== Plekha6 – Pleckstrin homology domain-containing family A member 6 in Mus musculus [Q7TQG1] ==

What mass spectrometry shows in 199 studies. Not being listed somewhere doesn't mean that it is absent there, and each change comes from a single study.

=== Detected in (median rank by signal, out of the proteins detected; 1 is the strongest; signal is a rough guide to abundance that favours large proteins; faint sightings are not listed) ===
* colon epithelium (Mus musculus with Citrobacter rodentium)	#280 of 6300 (1 study)
* colon epithelial cells	#680 of 5800 (4 studies, 310 to 1000)
* kidney tubules	#920 of 6100 (2 studies, 870 to 970)
* intestinal epithelial cells	#1100 of 7300 (1 study)
* colon (Mus musculus with Citrobacter rodentium)	#950 of 4700 (1 study)
* small intestine epithelium	#990 of 4900 (1 study)
* thalamus	#1400 of 8800 (1 study)
* distal colon	#1200 of 6000 (1 study)
* large intestine	#1400 of 7300 (1 study)
* colon absorptive progenitor cells	#710 of 1600 (1 study)
* colon crypt stem cells	#720 of 1600 (1 study)
* colon enterocytes	#720 of 1500 (1 study)
* proximal colon	#1500 of 5900 (1 study)
* hepatoma cells	#1900 of 8600 (1 study)
* Paneth cells	#1400 of 4600 (1 study)
* gastric epithelial cells	#1400 of 4400 (1 study)
* Paneth cells (Mus musculus with Salmonella enterica)	#1500 of 4600 (1 study)
* colon secretory progenitor cells	#760 of 1100 (1 study)
* ileum	#1800 of 6100 (1 study)
* cecum	#1600 of 4200 (1 study)
* intestinal crypts	#1500 of 3800 (2 studies, 1300 to 1700)
* right ventricle	#1800 of 4800 (2 studies, 1400 to 2100)
* kidney	#1900 of 5800 (17 studies, middle half 1800 to 2400)
* colon	#1900 of 4800 (7 studies, 970 to 3700)
* jejunum	#2500 of 7600 (2 studies, 2100 to 2800)
* glomerulus	#2400 of 7200 (2 studies, 2400 to 2500)
* left ventricle	#2100 of 4800 (3 studies, 1400 to 2600)
* cortical neurons	#2900 of 8600 (1 study)
* intestine	#2800 of 7600 (3 studies, 2500 to 3100)
* pancreatic islets	#2800 of 7200 (4 studies, 2000 to 3100)
* intestinal organoids	#2200 of 4600 (3 studies, 1800 to 2300)
* cerebral cortex	#2800 of 6600 (7 studies, 1200 to 4500)
* prefrontal cortex	#2700 of 6200 (3 studies, 2400 to 2800)
* heart	#2300 of 4400 (14 studies, middle half 2000 to 3300)
* dorsal root ganglion	#3300 of 8800 (2 studies)
* MIN6 cells	#3200 of 8300 (1 study)
* stomach	#3100 of 7700 (3 studies, 2700 to 3900)
* striatum	#3000 of 7200 (4 studies, 1500 to 3800)
* embryonic cerebral cortex	#2700 of 5300 (1 study)
* brain	#3000 of 6400 (20 studies, middle half 2100 to 3500)
* primary neurons	#3600 of 9200 (1 study)
* liver	#2900 of 5800 (46 studies, middle half 2100 to 3400)
* cerebellum	#2800 of 5500 (7 studies, 1700 to 3800)
* small intestine	#3000 of 6000 (2 studies, 1800 to 4200)
* hepatocytes	#3300 of 6600 (3 studies, 2300 to 3600)
* spleen	#3700 of 8100 (5 studies, 2300 to 5500)
* left atrium	#3000 of 5300 (2 studies, 2200 to 3800)
* cardiomyocytes	#3200 of 5800 (2 studies, 2600 to 3800)
* frontal cortex	#3200 of 5400 (2 studies, 2700 to 3800)
* pancreatic cancer cells	#3700 of 7100 (1 study)
* retina	#3500 of 6100 (5 studies, 2200 to 3900)
* hippocampus	#3500 of 6000 (13 studies, middle half 3000 to 4300)
* forebrain excitatory neurons	#3100 of 4700 (1 study)
* neural retina	#3600 of 6200 (2 studies, 3400 to 3800)
* Hepa 1-6 cells	#4100 of 7800 (1 study)
* cardiac outflow tract	#3800 of 6200 (1 study)
* kidney glomerulus	#4500 of 8800 (1 study)
* midbrain	#3500 of 5100 (1 study)
* hypothalamus	#4200 of 7100 (3 studies, 3300 to 4400)
* lung	#4700 of 7700 (6 studies, 1500 to 6000)
* glomeruli	#5400 of 9700 (1 study)
* hippocampal neurons	#4900 of 8000 (1 study)

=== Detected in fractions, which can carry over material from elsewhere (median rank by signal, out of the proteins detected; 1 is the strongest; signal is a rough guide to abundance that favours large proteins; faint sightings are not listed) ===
* spinal cord, insoluble fraction	#800 of 3800 (1 study)
* brain, membranes	#1100 of 4300 (2 studies, 1000 to 1200)
* cerebral cortex, synaptoneurosomes	#1600 of 8600 (1 study)
* cerebral cortex, synaptosomes	#2200 of 8100 (1 study)

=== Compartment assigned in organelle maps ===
* plasma membrane	liver

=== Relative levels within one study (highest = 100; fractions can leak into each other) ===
* kidney 100, brain 70, liver 54
* large intestine 100, kidney 90, small intestine 61, heart 61, down to lung 16
* dorsal spinal cord 100, dorsal root ganglion 99, sciatic nerve 30, paw skin 25

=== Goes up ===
* isolated colonic epithelial cells of mice | Citrobacter rodentium infection (14 days) vs uninfected, in epithelial Dhps-deleted mice | 1.6× (n=3)
* EpCAM+ colonic epithelial cells sorted from distal colon of C57BL/6 mice | wild-type C. rodentium-attached cells (6 dpi) vs uninfected | 1.7× (n=3)
* EpCAM+ colonic epithelial cells sorted from distal colon of C57BL/6 mice | CRM12 C. rodentium-attached cells (6 dpi) vs uninfected | 1.6× (n=3)
* kidney of C57BL/6J mice | 4 weeks vs 1 week of age | 2× (n=10)

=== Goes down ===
* cultured mouse keratinocytes co-cultured with dermal fibroblasts | Foxn1 overexpression vs GFP control, both in normoxia | 1.7×
* cultured mouse keratinocytes co-cultured with dermal fibroblasts | Foxn1 overexpression vs GFP control, both in hypoxia | 1.6×
* kidney of male mice | ischemia-reperfusion injury vs sham, both on control diet | 1.5× (n=3)
* mouse embryonic fibroblast (MEF) cells | osmotic stress (sucrose 450 mosm/L, 24 h) vs control medium, both mock transfected | quantified only in mock control (n=5)
* primary hepatocytes isolated from liver of adult male C57BL/6NTac mice and 2D-cultured vs liver of adult male C57BL/6NTac mice | 24 h 2D culture of primary hepatocytes vs whole liver | 1.8× (n=8)

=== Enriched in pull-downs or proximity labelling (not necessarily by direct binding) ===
* streptavidin pull-downs of biotinylated proteins from cortex of adult mice with astrocyte-specific AAV expression | astrocyte TurboID pull-down vs tdTomato control pull-down, both PBS-injected | 2.5× (n=3)
* streptavidin pull-downs of biotinylated proteins from cortex of adult mice with astrocyte-specific AAV expression | astrocyte TurboID pull-down vs tdTomato control pull-down, both LPS-injected | 3.8× (n=3)
* streptavidin pull-downs from brainstem of adult mice | TH-Cre;Rosa26-TurboID biotinylated-protein pull-down vs wild-type without TurboID | quantified only in TurboID mice (n=3)
* streptavidin pull-downs of biotinylated proteins from mouse cortical neurons | PSD95 turboID vs no turboID | 10× (n=2)
* streptavidin pull-downs of biotinylated proteins from cultured mouse embryonic cortical neurons | Myc-BirA*-TRIM67 deltaRING pull-down vs Myc-BirA* alone | 2.2× (n=2)
* anti-GR chromatin pull-downs from liver of mice on a low-fat diet vs anti-IgG chromatin pull-downs from liver of mice on a low-fat diet | GR ChIP vs IgG ChIP, low-fat diet | quantified only in LF GR (n=3)
* anti-GR chromatin pull-downs from liver of mice on a high-fat diet vs anti-IgG chromatin pull-downs from liver of mice on a high-fat diet | GR ChIP vs IgG ChIP, high-fat diet | quantified only in HF GR (n=3)
* streptavidin pull-downs from somatosensory cortex of Tlx3-Cre mice (layer 5 IT neurons) | PSD-targeted TurboID vs no TurboID | quantified only in Tlx3 PSD (n=2)
* streptavidin pull-downs from somatosensory cortex of Sim1-Cre mice (layer 5 PT neurons) | PSD-targeted TurboID vs no TurboID | quantified only in Sim1 PSD (n=2)
* anti-EED pull-downs from mouse trophoblast stem cells | EED pull-down from wild-type vs Eed knockout cells | quantified only in wild type (n=3)

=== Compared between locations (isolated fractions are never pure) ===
* Mus musculus synaptic membranes | cerebellum vs hippocampus, males | 2.7× lower (n=4)
* Mus musculus | kidney vs brain | 1.4× higher (n=2)
* Mus musculus nuclear extract | kidney vs liver, ZT7 | 2.4× higher (n=3)
* Mus musculus | liver vs brain | 1.3× lower (n=2)
* Mus musculus nuclear extract | lung vs liver, ZT7 | 4.3× lower (n=3)
* Mus musculus nuclear extract | lung vs liver, ZT10 | 2.4× lower (n=3)

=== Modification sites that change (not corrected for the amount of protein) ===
* S1065 phosphorylation (Q7TQG1): hippocampus of adult male C57BL/6N mice | pilocarpine-induced status epilepticus vs mock treatment, both 4 h after, diazepam given to both | 3.2× higher (n=4)
* S1142 phosphorylation (Q7TQG1): hearts of 15-week-old male FVB mice | ErbB2 knock-in with ERRα knockout vs wild type | 3.6× higher (n=5)
* S336 phosphorylation (Q7TQG1): cultured hippocampal neurons from mouse embryos (DIV21) | high KCl (56 mM, 5 min) vs low KCl (5.6 mM, 5 min) | 1.4× lower (n=4)
* S448 phosphorylation (Q7TQG1): mouse NMuMG mammary epithelial cells stably expressing the indicated construct | full-length Fgfr2 overexpression vs GFP | 1.8× lower (n=4)
* S448 phosphorylation (Q7TQG1): mouse NMuMG mammary epithelial cells stably expressing the indicated construct | Fgfr2 lacking exon 18 overexpression vs GFP | quantified only in GFP control (n=4)
* S448 phosphorylation (Q7TQG1): mouse NMuMG mammary epithelial cells stably expressing the indicated construct | Fgfr2 lacking exon 18 vs full-length Fgfr2 | quantified only in Fgfr2-FL (n=4)
* S459 phosphorylation (Q7TQG1): cortex of 4-6 week-old mice | TrkC D240A;D242A knock-in vs wild type | 1.5× lower (n=4)
* S901 phosphorylation (Q7TQG1): mouse 3T3-L1 adipocytes differentiated in culture | chronic insulin vs untreated, both insulin-stimulated | 1.7× higher (n=4)
* S901 phosphorylation (Q7TQG1): mouse NMuMG mammary epithelial cells stably expressing the indicated construct | Fgfr2 lacking exon 18 overexpression vs GFP | quantified only in GFP control (n=4)
* S933 phosphorylation (Q7TQG1): cultured hippocampal neurons from mouse embryos (DIV21) | high KCl (56 mM, 5 min) vs low KCl (5.6 mM, 5 min) | 2.1× lower (n=4)
* S933 phosphorylation (Q7TQG1): mouse NMuMG mammary epithelial cells stably expressing the indicated construct | full-length Fgfr2 overexpression vs GFP | 1.6× lower (n=4)
* S933 phosphorylation (Q7TQG1): mouse NMuMG mammary epithelial cells stably expressing the indicated construct | Fgfr2 lacking exon 18 overexpression vs GFP | 4× lower (n=4)
* S933 phosphorylation (Q7TQG1): mouse NMuMG mammary epithelial cells stably expressing the indicated construct | Fgfr2 lacking exon 18 vs full-length Fgfr2 | 2.4× lower (n=4)
* S967 phosphorylation (Q7TQG1): mouse 3T3-L1 adipocytes differentiated in culture | antimycin A vs untreated, both insulin-stimulated | 1.7× lower (n=4)
* S967 phosphorylation (Q7TQG1): mouse 3T3-L1 adipocytes differentiated in culture | antimycin A vs untreated, both unstimulated | 1.8× lower (n=4)
* T1140 phosphorylation (Q7TQG1): hearts of 15-week-old male FVB mice | ErbB2 knock-in with ERRα knockout vs wild type | 3.6× higher (n=5)